**nedd8 Ubiquitin-like protein NEDD8, Danio rerio**

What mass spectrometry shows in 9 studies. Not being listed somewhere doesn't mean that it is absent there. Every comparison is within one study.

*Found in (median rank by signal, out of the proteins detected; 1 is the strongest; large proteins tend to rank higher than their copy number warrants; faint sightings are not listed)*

endothelial cells; no. 320 of 2000 (1 study)
PAC2 cells; no. 1100 of 6400 (1 study)
sperm; no. 1000 of 4700 (1 study)
liver; no. 1200 of 5200 (1 study)
embryo; no. 1300 of 5700 (2 studies, 750 to 1900)
ventricle; no. 1500 of 5000 (1 study)
atrium; no. 1600 of 5300 (1 study)
gastrointestinal tract; no. 920 of 1700 (1 study)
larval trunk; no. 2500 of 5700 (1 study)